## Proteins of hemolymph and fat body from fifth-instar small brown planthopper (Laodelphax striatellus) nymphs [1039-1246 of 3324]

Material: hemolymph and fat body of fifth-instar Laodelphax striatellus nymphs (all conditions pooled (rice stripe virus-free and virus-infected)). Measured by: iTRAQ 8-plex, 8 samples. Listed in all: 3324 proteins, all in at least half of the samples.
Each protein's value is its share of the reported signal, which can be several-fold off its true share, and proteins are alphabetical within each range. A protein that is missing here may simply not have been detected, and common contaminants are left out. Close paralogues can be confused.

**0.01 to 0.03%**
id	protein	organism
Cluster-10351.0	XP_004348135.1 hypothetical protein CAOG_04307	Capsaspora owczarzaki
Cluster-10731.1	XP_022189542.1 fasciclin-2	Nilaparvata lugens
Cluster-10831.0	XP_022204818.1 probable 60S ribosomal protein L28e	Nilaparvata lugens
Cluster-10939.0	XP_014159924.1 hypothetical protein SARC_01822	Sphaeroforma arctica
Cluster-11009.0	XP_022205053.1 LOW QUALITY PROTEIN: elongation factor 1-beta-like	Nilaparvata lugens
Cluster-11061.0	XP_023319579.1 deoxyuridine 5'-triphosphate nucleotidohydrolase-like	Eurytemora affinis
Cluster-11065.0	XP_022187767.1 mitochondrial import inner membrane translocase subunit tim16-B-like	Nilaparvata lugens
Cluster-11323.0	KRZ56974.1 40S ribosomal protein S16, partial	Trichinella nativa
Cluster-11443.1	XP_004343237.1 nucleosome assembly protein	Capsaspora owczarzaki
Cluster-11464.0	XP_021339554.1 40S ribosomal protein S1-like	Mizuhopecten yessoensis
Cluster-11629.0	XP_022204113.1 60S ribosomal protein L14-A-like	Nilaparvata lugens
Cluster-11795.1		Capsaspora owczarzaki
Cluster-12183.0	AQT27095.1 putative ketol-acid reductoisomerase, partial	Nilaparvata lugens
Cluster-12584.0	KYQ94300.1 tetratricopeptide-like helical domain-containing protein ..TPR..	Tieghemostelium lacteum
Cluster-1426.0	KFM56779.1 Eukaryotic translation initiation factor 3 subunit D, partial	Stegodyphus mimosarum
Cluster-1489.0	XP_022204305.1 cystathionine beta-lyase-like	Nilaparvata lugens
Cluster-1590.0	XP_004363592.1 proteasome alpha 4 subunit	Capsaspora owczarzaki
Cluster-2156.0	AAN05585.1 ribosomal protein L22, partial	Argopecten irradians
Cluster-2612.0	OWF37034.1 40S ribosomal protein S24-2	Mizuhopecten yessoensis
Cluster-2638.0	XP_004352819.1 ribosomal protein L35, putative	Acanthamoeba castellanii
Cluster-2779.0	XP_001748923.1 hypothetical protein	Monosiga brevicollis
Cluster-2880.0	XP_009493100.1 pyruvate dehydrogenase E1 component subunit beta, mitochondrial	Fonticula alba
Cluster-2908.0	XP_022204948.1 ATP phosphoribosyltransferase-like	Nilaparvata lugens
Cluster-3155.0	XP_022204453.1 cold-inducible RNA-binding protein-like	Nilaparvata lugens
Cluster-3461.0	GAA54498.1 pyruvate kinase	Clonorchis sinensis
Cluster-3759.0	XP_015754913.1 PREDICTED: replication protein A 70 kDa DNA-binding subunit-like	Acropora digitifera
Cluster-4449.0	XP_022204256.1 mitochondrial import inner membrane translocase subunit TIM10-like	Nilaparvata lugens
Cluster-4649.0	XP_004365240.1 3-hydroxyacyl-CoA dehydrogenase	Capsaspora owczarzaki
Cluster-4688.0	XP_019629821.1 PREDICTED: LYR motif-containing protein 4-like isoform X1	Branchiostoma belcheri
Cluster-4879.0	XP_022196059.1 constitutive coactivator of PPAR-gamma-like protein 1	Nilaparvata lugens
Cluster-4882.0	CDS18058.1 ubiquitin carboxyl terminal hydrolase 14	Echinococcus granulosus
Cluster-4911.0	EAS05190.2 CnjB protein	Tetrahymena thermophila
Cluster-5021.0	XP_022193839.1 glutamate dehydrogenase, mitochondrial-like	Nilaparvata lugens
Cluster-5345.0	AOR07123.1 glyceraldehyde-3-phosphate dehydrogenase	Mesenchytraeus antaeus
Cluster-5509.0	KFM70100.1 ATP synthase subunit d, mitochondrial, partial	Stegodyphus mimosarum
Cluster-5734.0	EFA74520.1 putative small nuclear ribonucleoparticle-associated protein	Heterostelium album
Cluster-5928.0	XP_023303742.1 ATP synthase subunit beta, mitochondrial	Lucilia cuprina
Cluster-6039.1	XP_017462564.1 PREDICTED: LOW QUALITY PROTEIN: GTP-binding protein rhoA-like, partial	Rhagoletis zephyria
Cluster-6059.0	XP_022204113.1 60S ribosomal protein L14-A-like	Nilaparvata lugens
Cluster-6199.0	CBZ52736.1 putative Gbp1p protein	Neospora caninum
Cluster-630.0	XP_021339520.1 60S ribosomal protein L21-A-like	Mizuhopecten yessoensis
Cluster-6603.0	XP_022184275.1 zinc finger CCCH domain-containing protein 17	Nilaparvata lugens
Cluster-6614.0	XP_020618942.1 ras-related protein Rab-1A	Orbicella faveolata
Cluster-6760.0	XP_013409919.1 isocitrate dehydrogenase	Lingula anatina
Cluster-759.0	XP_014667701.1 PREDICTED: glycerol kinase-like isoform X2	Priapulus caudatus
Cluster-7591.10168	XP_022201273.1 protein SEC13 homolog	Nilaparvata lugens
Cluster-7591.10380	AFJ75818.1 glutathione s-transferase D2	Sogatella furcifera
Cluster-7591.10387	OWF37033.1 60S ribosomal protein L30	Mizuhopecten yessoensis
Cluster-7591.10587	XP_022187424.1 phosphatidylserine decarboxylase proenzyme, mitochondrial isoform X1	Nilaparvata lugens
Cluster-7591.10598	XP_022188967.1 synaptobrevin-1-like	Nilaparvata lugens
Cluster-7591.1068	XP_022207423.1 uncharacterized protein LOC111064064	Nilaparvata lugens
Cluster-7591.10698	XP_022188041.1 probable 39S ribosomal protein L24, mitochondrial	Nilaparvata lugens
Cluster-7591.10715	XP_022198527.1 fatty-acid amide hydrolase 2-like	Nilaparvata lugens
Cluster-7591.10986	XP_001606827.1 PREDICTED: glycine--tRNA ligase isoform X1	Nasonia vitripennis
Cluster-7591.11061	XP_022197662.1 NADH dehydrogenase [ubiquinone] 1 alpha subcomplex subunit 11	Nilaparvata lugens
Cluster-7591.11141	AIN44100.1 ATP-binding cassette sub-family B member 8	Laodelphax striatellus
Cluster-7591.11163	BAN20841.1 actin-related protein	Riptortus pedestris
Cluster-7591.11281	XP_022197341.1 farnesol dehydrogenase-like	Nilaparvata lugens
Cluster-7591.11286	XP_022837900.1 actin, muscle-type A2	Spodoptera litura
Cluster-7591.11333	XP_022190983.1 cytochrome b-c1 complex subunit 7-like	Nilaparvata lugens
Cluster-7591.11387	XP_022196329.1 spondin-1	Nilaparvata lugens
Cluster-7591.11391	XP_022198997.1 sodium..potassium-transporting ATPase subunit beta-2-like	Nilaparvata lugens
Cluster-7591.11395	XP_022193597.1 fatty acid-binding protein, muscle isoform X2	Nilaparvata lugens
Cluster-7591.11458	APA33974.1 seminal fluid protein	Nilaparvata lugens
Cluster-7591.11572	XP_022190814.1 phosphatidylinositol transfer protein alpha isoform	Nilaparvata lugens
Cluster-7591.11576	XP_022190776.1 40S ribosomal protein S15	Nilaparvata lugens
Cluster-7591.11649	XP_022187040.1 cytochrome c-like	Nilaparvata lugens
Cluster-7591.11662	XP_022188286.1 CD63 antigen-like	Nilaparvata lugens
Cluster-7591.11689	XP_022196869.1 uncharacterized protein LOC111054198 isoform X1	Nilaparvata lugens
Cluster-7591.11830	XP_022193708.1 probable Bax inhibitor 1	Nilaparvata lugens
Cluster-7591.11835	XP_022184633.1 neurofilament heavy polypeptide-like	Nilaparvata lugens
Cluster-7591.11836	XP_022187754.1 enoyl-CoA delta isomerase 1, mitochondrial-like isoform X2	Nilaparvata lugens
Cluster-7591.11857	APA33874.1 seminal fluid protein	Nilaparvata lugens
Cluster-7591.11874	AQS60692.1 prostatic acid phosphatase	Sogatella furcifera
Cluster-7591.11914	XP_022203946.1 mitochondrial pyruvate carrier 2-like	Nilaparvata lugens
Cluster-7591.12052	XP_022194198.1 serpin B5	Nilaparvata lugens
Cluster-7591.12079	XP_022200300.1 inter-alpha-trypsin inhibitor heavy chain H3-like isoform X1	Nilaparvata lugens
Cluster-7591.12143	XP_022192647.1 dolichyl-phosphate beta-glucosyltransferase	Nilaparvata lugens
Cluster-7591.12227	XP_022195128.1 thioredoxin domain-containing protein 5 homolog	Nilaparvata lugens
Cluster-7591.12317	XP_022194293.1 inositol-3-phosphate synthase-like	Nilaparvata lugens
Cluster-7591.12409	XP_022199932.1 NADH dehydrogenase [ubiquinone] 1 alpha subcomplex subunit 7-like	Nilaparvata lugens
Cluster-7591.12505	XP_022196515.1 organic cation transporter protein isoform X1	Nilaparvata lugens
Cluster-7591.12793	XP_022184738.1 pentatricopeptide repeat-containing protein 2, mitochondrial-like	Nilaparvata lugens
Cluster-7591.12823	XP_022191924.1 ribosome biogenesis protein BOP1 homolog	Nilaparvata lugens
Cluster-7591.12836	XP_022192543.1 tyrosine-protein phosphatase non-receptor type 61F-like	Nilaparvata lugens
Cluster-7591.13132	XP_021918920.1 spermine oxidase-like isoform X1	Zootermopsis nevadensis
Cluster-7591.13146	XP_022190647.1 5-phosphohydroxy-L-lysine phospho-lyase-like	Nilaparvata lugens
Cluster-7591.13167	PNF19978.1 ATP-dependent Clp protease ATP-binding subunit clpX-like, mitochondrial	Cryptotermes secundus
Cluster-7591.13173	XP_022184218.1 putative fatty acyl-CoA reductase CG5065	Nilaparvata lugens
Cluster-7591.13183	XP_022190746.1 E3 ubiquitin-protein ligase TTC3-like isoform X2	Nilaparvata lugens
Cluster-7591.13356	XP_013762780.1 hypothetical protein AMSG_00503	Thecamonas trahens
Cluster-7591.13372	XP_022203148.1 electron transfer flavoprotein-ubiquinone oxidoreductase, mitochondrial-like	Nilaparvata lugens
Cluster-7591.13374	XP_022185865.1 cohesin subunit SA-1-like	Nilaparvata lugens
Cluster-7591.13442	XP_021922870.1 synaptobrevin homolog YKT6-like	Zootermopsis nevadensis
Cluster-7591.13680	XP_001946709.1 PREDICTED: S-adenosylmethionine synthase-like isoform X2	Acyrthosiphon pisum
Cluster-7591.13700	XP_022185908.1 agrin	Nilaparvata lugens
Cluster-7591.13753	XP_022203158.1 cytosol aminopeptidase-like	Nilaparvata lugens
Cluster-7591.13770	XP_022197711.1 uncharacterized protein LOC111054894	Nilaparvata lugens
Cluster-7591.13824	XP_014242458.1 fumarate hydratase, mitochondrial-like isoform X1	Cimex lectularius
Cluster-7591.13961	XP_022186570.1 39S ribosomal protein L28, mitochondrial	Nilaparvata lugens
Cluster-7591.14148	XP_022207864.1 uncharacterized protein LOC111064439	Nilaparvata lugens
Cluster-7591.14326	AJK90583.1 26S proteasome non-ATPase regulatory subunit 7	Laodelphax striatellus
Cluster-7591.14341	XP_022196342.1 cytosol aminopeptidase-like	Nilaparvata lugens
Cluster-7591.14428	XP_022194141.1 prominin-like protein	Nilaparvata lugens
Cluster-7591.14448	XP_022207568.1 39S ribosomal protein L2, mitochondrial	Nilaparvata lugens
Cluster-7591.14467	XP_022184003.1 complement component 1 Q subcomponent-binding protein, mitochondrial isoform X1	Nilaparvata lugens
Cluster-7591.14551	XP_022191613.1 transmembrane 9 superfamily member 4	Nilaparvata lugens
Cluster-7591.14750	XP_022207313.1 phosphatidylinositol 4-kinase type 2-alpha isoform X3	Nilaparvata lugens
Cluster-7591.14824	KDR23338.1 Nuclear pore complex protein Nup98-Nup96	Zootermopsis nevadensis
Cluster-7591.14965	XP_022184789.1 AMP deaminase 2-like isoform X1	Nilaparvata lugens
Cluster-7591.1507	XP_023717975.1 bumetanide-sensitive sodium-..potassium..-chloride cotransporter isoform X2	Cryptotermes secundus
Cluster-7591.15440	XP_022202491.1 prostaglandin E synthase 2-like	Nilaparvata lugens
Cluster-7591.15450	XP_022188155.1 inactive hydroxysteroid dehydrogenase-like protein 1	Nilaparvata lugens
Cluster-7591.15813	PNF16787.1 WD repeat-containing protein 26	Cryptotermes secundus
Cluster-7591.15999	XP_022196049.1 ubiquitin-conjugating enzyme E2-22 kDa-like	Nilaparvata lugens
Cluster-7591.16055	XP_022186768.1 nuclear pore complex protein Nup160 homolog	Nilaparvata lugens
Cluster-7591.16215	AMZ00368.1 Ras superfamily small GTPase Rac	Nilaparvata lugens
Cluster-7591.16315	XP_022185584.1 FAS-associated factor 2	Nilaparvata lugens
Cluster-7591.16431	XP_017784584.1 PREDICTED: guanine nucleotide-binding protein-like 3 homolog	Nicrophorus vespilloides
Cluster-7591.16998	AQP31339.1 small heat shock protein 4	Laodelphax striatellus
Cluster-7591.17079	KDR14360.1 Serine palmitoyltransferase 2	Zootermopsis nevadensis
Cluster-7591.17140	XP_023711125.1 metastasis-associated protein MTA3 isoform X4	Cryptotermes secundus
Cluster-7591.17187	XP_022206106.1 zinc finger protein on ecdysone puffs-like	Nilaparvata lugens
Cluster-7591.17291	AIN44115.1 ATP-binding cassette sub-family G member 4-like protein	Laodelphax striatellus
Cluster-7591.17555	XP_013171564.1 PREDICTED: cytoskeleton-associated protein 5	Papilio xuthus
Cluster-7591.17585	XP_022196357.1 proteasomal ubiquitin receptor ADRM1 homolog	Nilaparvata lugens
Cluster-7591.17607	XP_022191822.1 LOW QUALITY PROTEIN: protein mahjong-like	Nilaparvata lugens
Cluster-7591.17632	XP_022184740.1 LOW QUALITY PROTEIN: S-methyl-5'-thioadenosine phosphorylase-like	Nilaparvata lugens
Cluster-7591.17783	XP_022198694.1 nuclear pore complex protein Nup85	Nilaparvata lugens
Cluster-7591.1784	XP_022185531.1 required for meiotic nuclear division protein 1 homolog	Nilaparvata lugens
Cluster-7591.18025	XP_022193914.1 cytochrome c-type heme lyase-like	Nilaparvata lugens
Cluster-7591.18163	XP_022197376.1 Golgi-specific brefeldin A-resistance guanine nucleotide exchange factor 1-like, partial	Nilaparvata lugens
Cluster-7591.18663	KDR15589.1 Actin-related protein 2	Zootermopsis nevadensis
Cluster-7591.18782	XP_022201597.1 monocarboxylate transporter 3-like	Nilaparvata lugens
Cluster-7591.18802	XP_014150960.1 cytochrome c1, heme protein, mitochondrial	Sphaeroforma arctica
Cluster-7591.18827	XP_022184452.1 1-acyl-sn-glycerol-3-phosphate acyltransferase alpha	Nilaparvata lugens
Cluster-7591.19070	XP_022193717.1 cullin-5	Nilaparvata lugens
Cluster-7591.19154	XP_022187257.1 electron transfer flavoprotein subunit alpha, mitochondrial	Nilaparvata lugens
Cluster-7591.19175	XP_022200075.1 synaptosomal-associated protein 25 isoform X2	Nilaparvata lugens
Cluster-7591.19324	XP_022190184.1 probable asparagine--tRNA ligase, mitochondrial	Nilaparvata lugens
Cluster-7591.19765	XP_022203387.1 staphylococcal nuclease domain-containing protein 1	Nilaparvata lugens
Cluster-7591.19937	XP_022191233.1 cystathionine beta-synthase	Nilaparvata lugens
Cluster-7591.20231	PSN48907.1 3'..2'..,5'-bisphosphate nucleotidase 1	Blattella germanica
Cluster-7591.20324	XP_018900475.1 PREDICTED: anamorsin homolog	Bemisia tabaci
Cluster-7591.20481	XP_022195631.1 dystonin-like	Nilaparvata lugens
Cluster-7591.20617	XP_022199607.1 intron-binding protein aquarius-like	Nilaparvata lugens
Cluster-7591.20693	AIN44106.1 ATP-binding cassette sub-family D member 2-like protein	Laodelphax striatellus
Cluster-7591.20947	XP_022183951.1 mRNA export factor	Nilaparvata lugens
Cluster-7591.20949	XP_022206414.1 28S ribosomal protein S15, mitochondrial-like	Nilaparvata lugens
Cluster-7591.21118	XP_022190002.1 transmembrane protein 177-like	Nilaparvata lugens
Cluster-7591.21142	XP_022201801.1 probable methylmalonate-semialdehyde dehydrogenase [acylating], mitochondrial	Nilaparvata lugens
Cluster-7591.21183	XP_022200471.1 fasciclin-3	Nilaparvata lugens
Cluster-7591.21465	XP_022201397.1 uncharacterized protein LOC111058202	Nilaparvata lugens
Cluster-7591.21945	XP_022191988.1 selT-like protein	Nilaparvata lugens
Cluster-7591.22347	XP_022183938.1 dnaJ homolog shv	Nilaparvata lugens
Cluster-7591.22451	PFX20388.1 Tubulin alpha-1D chain	Stylophora pistillata
Cluster-7591.22659	XP_022201908.1 replication protein A 70 kDa DNA-binding subunit	Nilaparvata lugens
Cluster-7591.23014	PRP81710.1 hypothetical protein PROFUN_10810	Planoprotostelium fungivorum
Cluster-7591.23325	XP_022196800.1 protein disulfide-isomerase A5	Nilaparvata lugens
Cluster-7591.23338	XP_022198834.1 ran GTPase-activating protein 1	Nilaparvata lugens
Cluster-7591.2908	XP_022193641.1 fasciclin-1	Nilaparvata lugens
Cluster-7591.3140	XP_022201408.1 uncharacterized protein LOC111058213	Nilaparvata lugens
Cluster-7591.3144	XP_022184346.1 type 1 phosphatidylinositol 4,5-bisphosphate 4-phosphatase isoform X2	Nilaparvata lugens
Cluster-7591.3312	XP_022192554.1 nucleolar complex protein 2 homolog	Nilaparvata lugens
Cluster-7591.3442	XP_022196174.1 innexin inx1	Nilaparvata lugens
Cluster-7591.3474	XP_022183824.1 NADH dehydrogenase [ubiquinone] 1 beta subcomplex subunit 11, mitochondrial	Nilaparvata lugens
Cluster-7591.3494	XP_022204215.1 uncharacterized protein LOC111060840, partial	Nilaparvata lugens
Cluster-7591.3875	XP_022187987.1 ubiquitin carboxyl-terminal hydrolase isozyme L3 isoform X1	Nilaparvata lugens
Cluster-7591.4016	XP_022187105.1 ras-related protein Rab-9A	Nilaparvata lugens
Cluster-7591.4220	XP_011308374.1 PREDICTED: COP9 signalosome complex subunit 2	Fopius arisanus
Cluster-7591.4684	XP_022188579.1 structural maintenance of chromosomes protein 1A	Nilaparvata lugens
Cluster-7591.5189	XP_022204758.1 ran-binding protein 9-like	Nilaparvata lugens
Cluster-7591.5692	XP_022204971.1 microsomal triglyceride transfer protein large subunit-like isoform X1	Nilaparvata lugens
Cluster-7591.5955	XP_022186624.1 midasin-like	Nilaparvata lugens
Cluster-7591.6908	XP_022199434.1 vesicle-fusing ATPase 1-like	Nilaparvata lugens
Cluster-7591.7200	XP_022197399.1 coiled-coil domain-containing protein 22	Nilaparvata lugens
Cluster-7591.7269	XP_023727626.1 copper-transporting ATPase 1 isoform X4	Cryptotermes secundus
Cluster-7591.7307	APA33965.1 seminal fluid protein	Nilaparvata lugens
Cluster-7591.7316	XP_022207688.1 CD9 antigen-like	Nilaparvata lugens
Cluster-7591.7403	XP_022191390.1 dihydrolipoyllysine-residue succinyltransferase component of 2-oxoglutarate dehydrogenase complex, mitochondrial	Nilaparvata lugens
Cluster-7591.7466	XP_022197029.1 methionine aminopeptidase 1 isoform X2	Nilaparvata lugens
Cluster-7591.7535	XP_022190780.1 CCA tRNA nucleotidyltransferase 1, mitochondrial isoform X1	Nilaparvata lugens
Cluster-7591.7806	XP_022176801.1 cGMP-dependent protein kinase, isozyme 2 forms cD4..T1..T3A..T3B isoform X3	Myzus persicae
Cluster-7591.7986	XP_022188933.1 phenylalanine--tRNA ligase beta subunit	Nilaparvata lugens
Cluster-7591.8086	KJE89825.1 biotin synthase	Capsaspora owczarzaki
Cluster-7591.8254	XP_022187470.1 PTB domain-containing engulfment adapter protein 1	Nilaparvata lugens
Cluster-7591.8632	XP_022192573.1 adenosine kinase-like	Nilaparvata lugens
Cluster-7591.8872	XP_022189995.1 tudor and KH domain-containing protein homolog isoform X1	Nilaparvata lugens
Cluster-7591.8996	XP_022195001.1 NADH dehydrogenase [ubiquinone] 1 alpha subcomplex subunit 9, mitochondrial	Nilaparvata lugens
Cluster-7591.9039	XP_022184717.1 6-phosphogluconolactonase	Nilaparvata lugens
Cluster-7591.9176	APA33924.1 seminal fluid protein	Nilaparvata lugens
Cluster-7591.9247	XP_022202291.1 neurexin-4	Nilaparvata lugens
Cluster-7591.9329	XP_022201002.1 chromodomain Y-like protein	Nilaparvata lugens
Cluster-7591.9332	XP_022186687.1 acyl-CoA desaturase-like	Nilaparvata lugens
Cluster-7591.9696	XP_022187240.1 tryptophan--tRNA ligase, cytoplasmic	Nilaparvata lugens
Cluster-7591.9757	KDR18628.1 Septin-1	Zootermopsis nevadensis
Cluster-7591.9966	XP_022202857.1 enoyl-CoA hydratase, mitochondrial-like	Nilaparvata lugens
Cluster-7722.0	ADI88514.1 SID-1-like protein	Nilaparvata lugens
Cluster-7825.0	XP_022657344.1 small glutamine-rich tetratricopeptide repeat-containing protein alpha-like	Varroa destructor
Cluster-8525.0	XP_004335999.1 glutathione peroxidase Hyr1, putative	Acanthamoeba castellanii
Cluster-8609.1	XP_023224579.1 coatomer subunit beta'-like	Centruroides sculpturatus
Cluster-8832.0	XP_022190493.1 myosin-11-like	Nilaparvata lugens
Cluster-920.0	CDW59492.1 AMP-binding C and MmgE PrpD and AMP-binding domai n containing protein	Trichuris trichiura
Cluster-9204.0	XP_014151835.1 prohibitin	Sphaeroforma arctica
ecm33	sp_Q4WNS8_ECM33_ASPFU Protein ecm33	Neosartorya fumigata
S2	sp_Q9YX48_CAPSD_FDVS Putative major capsid protein	Fiji disease virus
srp1	sp_Q10193_SRP1_SCHPO Pre-mRNA-splicing factor srp1	Schizosaccharomyces pombe
ssb	sp_Q9ZAQ8_SSB_RHOS4 Single-stranded DNA-binding protein	Rhodobacter sphaeroides